**Proteins in mitochondrial fractions from red skeletal muscle of the red-blooded Antarctic fish Notothenia rossii (1 to 257 of 514)**

Notothenia rossii is a red-blooded Antarctic notothenioid fish, studied here as a comparison for icefish, its relatives that have lost haemoglobin. Mitochondria were isolated from the red, oxidative skeletal muscle of wild-caught fish. Proteins were identified by matching spectra against sequences of the related species Notothenia coriiceps, so protein names reflect that reference.

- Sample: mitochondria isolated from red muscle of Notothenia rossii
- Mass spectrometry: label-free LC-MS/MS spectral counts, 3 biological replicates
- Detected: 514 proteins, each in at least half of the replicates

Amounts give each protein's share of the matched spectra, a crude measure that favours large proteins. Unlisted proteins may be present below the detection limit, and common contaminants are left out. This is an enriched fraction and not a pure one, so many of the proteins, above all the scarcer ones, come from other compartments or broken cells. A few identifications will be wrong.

rank	id	protein	abundance (%)
1	XP_010785279.1	myosin heavy chain, fast skeletal muscle-like	6.3
2	XP_010765728.1	ATP synthase subunit beta, mitochondrial	5.4
3	XP_010777618.1	LOW QUALITY PROTEIN: myosin heavy chain, fast skeletal muscle-like	4.8
4	XP_010779868.1	ATP synthase subunit alpha, mitochondrial	3.7
5	XP_010770017.1	sarcoplasmic/endoplasmic reticulum calcium ATPase 1 isoform X2	2.8
6	XP_010784438.1	ADP/ATP translocase 3	2.2
7	XP_010768010.1	LOW QUALITY PROTEIN: titin-like	1.7
8	XP_010782556.1	fructose-bisphosphate aldolase A	1.6
9	XP_010794573.1	desmin-like	1.5
10	XP_010776201.1	titin-like, partial	1.4
11	XP_010788987.1	titin-like, partial	1.4
12	XP_010784415.1	alpha-actinin-3	1.4
13	XP_010785886.1	nucleoside diphosphate kinase B-like	1.3
14	XP_010790636.1	filamin-C isoform X2	1.2
15	XP_010789111.1	glyceraldehyde-3-phosphate dehydrogenase-like	1.1
16	XP_010785479.1	titin-like	1.1
17	XP_010791917.1	creatine kinase M-type	1
18	XP_010776087.1	NAD(P) transhydrogenase, mitochondrial-like	0.99
19	XP_010793050.1	titin-like, partial	0.92
20	XP_010765708.1	trifunctional enzyme subunit alpha, mitochondrial	0.87
21	XP_010791048.1	isocitrate dehydrogenase	0.84
22	XP_010785478.1	titin-like	0.78
23	XP_010780749.1	malate dehydrogenase, mitochondrial	0.74
24	XP_010794773.1	myomesin-2-like	0.71
25	CAC27776.1	myosin heavy chain	0.69
26	XP_010788355.1	glycogen phosphorylase, muscle form-like	0.67
27	XP_010767141.1	voltage-dependent anion-selective channel protein 2-like	0.62
28	XP_010787450.1	trifunctional enzyme subunit beta, mitochondrial, partial	0.61
29	XP_010792502.1	titin-like	0.58
30	XP_010777506.1	NADH-ubiquinone oxidoreductase 75 kDa subunit, mitochondrial-like	0.55
31	XP_010772138.1	ATP synthase subunit O, mitochondrial	0.54
32	XP_010786327.1	ATP synthase F(0) complex subunit B1, mitochondrial	0.53
33	XP_010781940.1	aconitate hydratase, mitochondrial	0.52
34	XP_010765488.1	malate dehydrogenase, cytoplasmic	0.51
35	XP_010791686.1	alpha-actinin-2	0.48
36	XP_010774669.1	voltage-dependent anion-selective channel protein 2	0.47
37	XP_010774570.1	triosephosphate isomerase	0.47
38	XP_010782516.1	voltage-dependent anion-selective channel protein 3	0.45
39	XP_010767787.1	carnitine O-palmitoyltransferase 2, mitochondrial	0.45
40	XP_010770965.1	myosin regulatory light chain 2, skeletal muscle isoform-like	0.45
41	XP_010778035.1	succinate dehydrogenase [ubiquinone] flavoprotein subunit, mitochondrial	0.43
42	XP_010777287.1	tropomyosin alpha-1 chain isoform X1	0.43
43	XP_010788727.1	heat shock protein HSP 90-alpha 1	0.42
44	CAC27777.1	MyoHC-A3, partial	0.41
45	XP_010765274.1	ADP/ATP translocase 2-like	0.41
46	XP_010778067.1	ATP synthase subunit gamma, mitochondrial isoform X1	0.4
47	XP_010778108.1	perilipin-3	0.39
48	XP_010786229.1	LOW QUALITY PROTEIN: 2-oxoglutarate dehydrogenase, mitochondrial-like	0.39
49	XP_010783173.1	citrate synthase, mitochondrial, partial	0.36
50	AAG15315.1	beta tubulin	0.35
51	XP_010779565.1	sarcoplasmic/endoplasmic reticulum calcium ATPase 1-like, partial	0.35
52	XP_010770006.1	NADH dehydrogenase [ubiquinone] iron-sulfur protein 2, mitochondrial	0.35
53	XP_010766569.1	very long-chain specific acyl-CoA dehydrogenase, mitochondrial-like	0.33
54	XP_010778913.1	myosin light chain 1, skeletal muscle isoform-like	0.33
55	XP_010783370.1	titin-like, partial	0.32
56	XP_010782523.1	3-ketoacyl-CoA thiolase, mitochondrial	0.31
57	XP_010785475.1	titin-like	0.31
58	XP_010789744.1	myomesin-1-like	0.31
59	XP_010779184.1	elongation factor 1-alpha	0.3
60	XP_010785278.1	pyruvate dehydrogenase E1 component subunit beta, mitochondrial	0.3
61	XP_010773724.1	prohibitin	0.29
62	XP_010785201.1	titin-like, partial	0.29
63	XP_010793028.1	alpha-enolase isoform X1	0.28
64	XP_010772394.1	titin-like, partial	0.27
65	XP_010784571.1	cytochrome b-c1 complex subunit 2, mitochondrial-like isoform X3	0.27
66	XP_010787057.1	methylmalonate-semialdehyde dehydrogenase [acylating], mitochondrial-like	0.27
67	XP_010789886.1	LOW QUALITY PROTEIN: cytochrome c1, heme protein, mitochondrial	0.27
68	XP_010768648.1	nebulin-like, partial	0.27
69	XP_010766540.1	glyceraldehyde-3-phosphate dehydrogenase	0.26
70	XP_010790716.1	NADH dehydrogenase [ubiquinone] flavoprotein 1, mitochondrial-like	0.26
71	XP_010781066.1	aspartate aminotransferase, mitochondrial-like	0.26
72	XP_010778896.1	myosin light chain 1/3, skeletal muscle isoform	0.26
73	XP_010787333.1	voltage-dependent anion-selective channel protein 1	0.25
74	XP_010769807.1	carnitine O-acetyltransferase	0.24
75	XP_010788817.1	phosphoglucomutase-1	0.24
76	XP_010787448.1	keratin, type I cytoskeletal 19-like	0.23
77	XP_010785217.1	NADH dehydrogenase [ubiquinone] iron-sulfur protein 3, mitochondrial	0.23
78	XP_010776993.1	NADP-dependent malic enzyme, mitochondrial	0.23
79	XP_010786020.1	NAD(P) transhydrogenase, mitochondrial-like	0.23
80	XP_010772035.1	alpha-aminoadipic semialdehyde dehydrogenase	0.23
81	XP_010772950.1	collagen alpha-2(I) chain isoform X1	0.22
82	XP_010770990.1	troponin I, slow skeletal muscle-like	0.22
83	XP_010772744.1	calcium-binding mitochondrial carrier protein Aralar1	0.22
84	XP_010770863.1	tropomyosin beta chain-like	0.22
85	XP_010791177.1	LOW QUALITY PROTEIN: glycerol-3-phosphate dehydrogenase, mitochondrial	0.22
86	XP_010767505.1	myosin regulatory light chain 2, skeletal muscle isoform	0.22
87	XP_010773400.1	sorting and assembly machinery component 50 homolog	0.22
88	XP_010765220.1	NADH dehydrogenase [ubiquinone] 1 alpha subcomplex subunit 12	0.21
89	XP_010788098.1	heat shock protein beta-1	0.21
90	XP_010774355.1	myomesin-1	0.21
91	XP_010764264.1	elongation factor 2	0.21
92	XP_010770983.1	troponin T, cardiac muscle-like	0.21
93	XP_010772379.1	nebulin-like, partial	0.2
94	XP_010787367.1	titin-like	0.2
95	XP_010788495.1	medium-chain specific acyl-CoA dehydrogenase, mitochondrial	0.2
96	XP_010774773.1	fumarate hydratase, mitochondrial	0.19
97	XP_010769328.1	phosphoglycerate mutase 2	0.19
98	XP_010766929.1	very long-chain specific acyl-CoA dehydrogenase, mitochondrial-like	0.19
99	XP_010778058.1	cytochrome c oxidase subunit 6C-1	0.19
100	XP_010787365.1	titin-like, partial	0.19
101	AAG15326.1	alpha tubulin	0.18
102	XP_010794136.1	ATP synthase subunit g, mitochondrial-like	0.18
103	XP_010768822.1	NADH dehydrogenase [ubiquinone] flavoprotein 2, mitochondrial	0.18
104	XP_010777712.1	cytochrome b-c1 complex subunit 1, mitochondrial-like	0.18
105	XP_010775623.1	acetyl-CoA acetyltransferase, mitochondrial	0.18
106	XP_010785474.1	serine/arginine repetitive matrix protein 2-like	0.17
107	XP_010785559.1	ATP synthase subunit f, mitochondrial	0.16
108	XP_010778226.1	succinyl-CoA ligase	0.16
109	XP_010772041.1	titin-like, partial	0.16
110	XP_010793384.1	pyruvate dehydrogenase E1 component subunit alpha, mitochondrial-like	0.16
111	XP_010778325.1	hemoglobin subunit beta-C	0.16
112	XP_010768163.1	adenylate kinase 4, mitochondrial	0.16
113	XP_010764981.1	myosin-binding protein H-like	0.15
114	XP_010794867.1	LOW QUALITY PROTEIN: sodium/potassium-transporting ATPase subunit alpha-1-like, partial	0.15
115	XP_010791064.1	electron transfer flavoprotein subunit beta	0.15
116	XP_010784234.1	NADH-cytochrome b5 reductase 3-like	0.15
117	XP_010791511.1	dihydrolipoyllysine-residue succinyltransferase component of 2-oxoglutarate dehydrogenase complex, mitochondrial-like	0.15
118	XP_010794764.1	fibronectin	0.15
119	XP_010786286.1	troponin T, cardiac muscle isoforms-like isoform X4	0.15
120	XP_010768914.1	chaperone activity of bc1 complex-like, mitochondrial	0.15
121	XP_010772055.1	cytochrome b-c1 complex subunit 2, mitochondrial-like	0.15
122	XP_010765036.1	aspartate aminotransferase, cytoplasmic-like	0.15
123	XP_010773292.1	dihydrolipoyllysine-residue acetyltransferase component of pyruvate dehydrogenase complex, mitochondrial-like	0.15
124	AAG49599.1	long chain fatty acyl CoA synthetase	0.15
125	XP_010775640.1	carnitine O-palmitoyltransferase 1, liver isoform-like, partial	0.15
126	XP_010785204.1	nebulin-like	0.14
127	XP_010768975.1	collagen alpha-1(I) chain-like	0.14
128	XP_010766602.1	annexin A5-like	0.14
129	XP_010766804.1	sideroflexin-1-like	0.14
130	XP_010789292.1	eukaryotic initiation factor 4A-I-like	0.14
131	XP_010794343.1	protein NipSnap homolog 2-like	0.14
132	XP_010771282.1	cytochrome b-c1 complex subunit 7	0.14
133	XP_010778815.1	hydroxyacyl-coenzyme A dehydrogenase, mitochondrial	0.14
134	XP_010790363.1	titin-like, partial	0.13
135	XP_010778431.1	titin-like, partial	0.13
136	XP_010775971.1	cytochrome c oxidase subunit 7A-related protein, mitochondrial	0.13
137	XP_010787930.1	enoyl-CoA hydratase, mitochondrial	0.13
138	XP_010788472.1	glycogen phosphorylase, muscle form-like	0.13
139	CAL92189.1	transferrin	0.13
140	XP_010788340.1	hemopexin	0.13
141	XP_010766730.1	ATP synthase subunit d, mitochondrial	0.13
142	XP_010778872.1	14-3-3 protein theta	0.13
143	XP_010789215.1	NADH dehydrogenase [ubiquinone] 1 alpha subcomplex subunit 9, mitochondrial-like	0.13
144	XP_010769688.1	apoptosis-inducing factor 1, mitochondrial-like, partial	0.13
145	XP_010787466.1	methylcrotonoyl-CoA carboxylase subunit alpha, mitochondrial isoform X1	0.13
146	XP_010788362.1	annexin A1	0.13
147	ldha	L-lactate dehydrogenase A chain	0.13
148	XP_010794476.1	betaine--homocysteine S-methyltransferase 1-like	0.12
149	XP_010795137.1	glycerol-3-phosphate dehydrogenase	0.12
150	XP_010778686.1	isocitrate dehydrogenase	0.12
151	XP_010779113.1	hydroxysteroid dehydrogenase-like protein 2	0.12
152	XP_010772721.1	succinyl-CoA ligase	0.12
153	XP_010774927.1	histone H2AX	0.12
154	XP_010786454.1	heat shock protein 75 kDa, mitochondrial	0.12
155	XP_010773075.1	M-protein, striated muscle-like	0.12
156	XP_010796193.1	hexokinase-1-like, partial	0.11
157	XP_010784587.1	methylmalonyl-CoA mutase, mitochondrial	0.11
158	XP_010773598.1	ATPase family AAA domain-containing protein 3A	0.11
159	XP_010766290.1	elongation factor Tu, mitochondrial	0.11
160	XP_010765699.1	PDZ and LIM domain protein 7	0.11
161	XP_010780431.1	cytochrome b-c1 complex subunit 8	0.11
162	XP_010782003.1	carnitine O-palmitoyltransferase 1, liver isoform-like	0.11
163	XP_010779510.1	NADH dehydrogenase [ubiquinone] 1 alpha subcomplex subunit 13	0.11
164	XP_010791816.1	fructose-bisphosphate aldolase C-B	0.11
165	XP_010766141.1	neuroblast differentiation-associated protein AHNAK	0.11
166	XP_010775725.1	NADH dehydrogenase [ubiquinone] 1 alpha subcomplex subunit 5	0.11
167	XP_010784582.1	NADH dehydrogenase [ubiquinone] 1 alpha subcomplex subunit 9, mitochondrial-like	0.11
168	XP_010778188.1	sarcalumenin-like	0.11
169	XP_010767913.1	collagen alpha-1(I) chain-like	0.1
170	XP_010793779.1	phosphoglycerate kinase 1-like	0.1
171	XP_010783369.1	titin-like, partial	0.1
172	XP_010781812.1	NADH dehydrogenase [ubiquinone] 1 beta subcomplex subunit 7	0.1
173	XP_010773903.1	cytochrome b-c1 complex subunit Rieske, mitochondrial	0.1
174	XP_010769893.1	calpain-3 isoform X1	0.1
175	XP_010768357.1	calcium-binding mitochondrial carrier protein Aralar1-like, partial	0.1
176	XP_010772504.1	voltage-dependent anion-selective channel protein 2-like isoform X2	0.1
177	XP_010787873.1	acyl-CoA dehydrogenase family member 9, mitochondrial-like, partial	0.1
178	XP_010774721.1	14-3-3 protein beta/alpha-1-like, partial	0.1
179	XP_010795570.1	ryanodine receptor 1, partial	0.1
180	XP_010770791.1	cytochrome c oxidase subunit 4 isoform 2, mitochondrial-like	0.099
181	XP_010770879.1	NADH dehydrogenase [ubiquinone] 1 alpha subcomplex subunit 8	0.098
182	XP_010769904.1	nebulin-like, partial	0.097
183	XP_010772058.1	cytochrome b-c1 complex subunit 2, mitochondrial-like	0.096
184	XP_010779328.1	calsequestrin-2-like isoform X1	0.096
185	XP_010791295.1	pyruvate dehydrogenase (acetyl-transferring) kinase isozyme 2, mitochondrial-like isoform X1	0.095
186	XP_010770763.1	electron transfer flavoprotein subunit alpha, mitochondrial	0.095
187	XP_010785147.1	60 kDa heat shock protein, mitochondrial	0.095
188	XP_010789131.1	NADH dehydrogenase [ubiquinone] 1 beta subcomplex subunit 9	0.095
189	XP_010791819.1	T-complex protein 1 subunit theta isoform X1	0.094
190	XP_010793059.1	fibrinogen gamma chain	0.094
191	XP_010788735.1	glucose-6-phosphate isomerase-like	0.091
192	XP_010786132.1	OCIA domain-containing protein 1	0.09
193	XP_010770844.1	titin-like, partial	0.09
194	XP_010765109.1	apoptosis-inducing factor 1, mitochondrial-like, partial	0.089
195	XP_010794434.1	ATP-dependent 6-phosphofructokinase, muscle type-like	0.089
196	XP_010774209.1	stress-70 protein, mitochondrial, partial	0.089
197	XP_010779799.1	branched-chain-amino-acid aminotransferase, cytosolic	0.088
198	XP_010766371.1	F-actin-capping protein subunit beta isoform X1	0.088
199	XP_010788586.1	nucleolin	0.088
200	XP_010778395.1	lipoamide acyltransferase component of branched-chain alpha-keto acid dehydrogenase complex, mitochondrial, partial	0.088
201	XP_010764994.1	2-oxoisovalerate dehydrogenase subunit alpha, mitochondrial	0.088
202	XP_010779169.1	NADH dehydrogenase [ubiquinone] 1 beta subcomplex subunit 8, mitochondrial	0.088
203	XP_010772963.1	NADH dehydrogenase [ubiquinone] 1 beta subcomplex subunit 4	0.088
204	XP_010792044.1	isocitrate dehydrogenase	0.087
205	XP_010765900.1	carbonic anhydrase 1	0.087
206	XP_010765741.1	heat shock 70 kDa protein-like	0.087
207	XP_010768865.1	cytochrome c oxidase subunit 5B, mitochondrial	0.086
208	XP_010765152.1	NADH dehydrogenase [ubiquinone] 1 alpha subcomplex subunit 10, mitochondrial-like, partial	0.086
209	XP_010767026.1	cytochrome c oxidase subunit NDUFA4-like	0.086
210	XP_010795670.1	3-hydroxyisobutyrate dehydrogenase, mitochondrial-like, partial	0.086
211	XP_010764926.1	electron transfer flavoprotein-ubiquinone oxidoreductase, mitochondrial-like, partial	0.086
212	XP_010777226.1	keratin, type I cytoskeletal 18-like	0.085
213	XP_010773596.1	succinate dehydrogenase [ubiquinone] iron-sulfur subunit, mitochondrial	0.084
214	XP_010782229.1	histone H2A.Z	0.084
215	XP_010787369.1	titin-like, partial	0.083
216	XP_010784042.1	dehydrogenase/reductase SDR family member 7C	0.083
217	XP_010774413.1	adenylosuccinate synthetase isozyme 1	0.082
218	XP_010777526.1	nebulin-like, partial	0.082
219	XP_010773584.1	mitochondrial carnitine/acylcarnitine carrier protein	0.082
220	XP_010766259.1	NADH dehydrogenase [ubiquinone] 1 alpha subcomplex subunit 7	0.082
221	XP_010782695.1	ATP-dependent 6-phosphofructokinase, muscle type-like	0.081
222	XP_010783999.1	peroxiredoxin-5, mitochondrial	0.081
223	XP_010770310.1	isocitrate dehydrogenase	0.08
224	XP_010787991.1	tropomyosin alpha-1 chain-like	0.08
225	XP_010764892.1	ATP synthase subunit epsilon, mitochondrial	0.079
226	XP_010771231.1	T-complex protein 1 subunit alpha	0.077
227	XP_010779103.1	60S ribosomal protein L12 isoform X1	0.077
228	XP_010768474.1	heat shock cognate 71 kDa protein-like	0.076
229	XP_010766143.1	methylcrotonoyl-CoA carboxylase beta chain, mitochondrial	0.075
230	XP_010788327.1	nebulin-like, partial	0.075
231	XP_010781418.1	isocitrate dehydrogenase	0.074
232	XP_010771131.1	NADH dehydrogenase [ubiquinone] iron-sulfur protein 7, mitochondrial	0.074
233	XP_010772211.1	transitional endoplasmic reticulum ATPase	0.074
234	XP_010778966.1	78 kDa glucose-regulated protein	0.074
235	XP_010783416.1	ryanodine receptor 3-like, partial	0.073
236	XP_010782878.1	40S ribosomal protein S18	0.073
237	XP_010765537.1	glutaryl-CoA dehydrogenase, mitochondrial	0.073
238	XP_010764524.1	LOW QUALITY PROTEIN: filamin-A-like	0.073
239	XP_010765811.1	ribonuclease UK114 isoform X1	0.073
240	XP_010769019.1	NADH dehydrogenase [ubiquinone] 1 beta subcomplex subunit 5, mitochondrial	0.073
241	XP_010783756.1	40S ribosomal protein S2	0.071
242	XP_010771900.1	fibrinogen beta chain, partial	0.071
243	XP_010782377.1	calsequestrin-1-like	0.07
244	XP_010776188.1	succinyl-CoA ligase	0.07
245	XP_010789743.1	myomesin-1-like	0.069
246	XP_010773041.1	hyaluronan-binding protein 2	0.069
247	XP_010786701.1	isovaleryl-CoA dehydrogenase, mitochondrial	0.069
248	XP_010776148.1	enoyl-CoA delta isomerase 1, mitochondrial	0.068
249	XP_010791631.1	protein QIL1	0.068
250	XP_010781420.1	retinol dehydrogenase 11-like	0.068
251	XP_010785638.1	MICOS complex subunit MIC25	0.068
252	XP_010779232.1	ATP synthase subunit g, mitochondrial-like	0.067
253	XP_010783619.1	proteasome subunit alpha type-7-like	0.067
254	XP_010767760.1	CDGSH iron-sulfur domain-containing protein 1	0.067
255	XP_010766317.1	malate dehydrogenase, cytoplasmic-like, partial	0.067
256	XP_010764414.1	troponin C, slow skeletal and cardiac muscles	0.067
257	XP_010764499.1	3-hydroxyisobutyrate dehydrogenase, mitochondrial	0.067

Mitochondrial energy proteins rank high, including ATP synthase alpha and beta subunits, ADP/ATP translocases, voltage-dependent anion channels and citric acid cycle enzymes. They share the top of the list with myofibrillar and sarcoplasmic proteins such as myosin heavy chains, titin, desmin, alpha-actinins and the calcium ATPase SERCA1, as well as glycolytic enzymes, showing that this is a crude fraction carrying much muscle material. The values are each protein's percent share of the total ion area, not absolute amounts. Such shares favour very large proteins like titin and myosin, and myosin isoform names come from the reference species, so the fast-muscle labels may not be exact.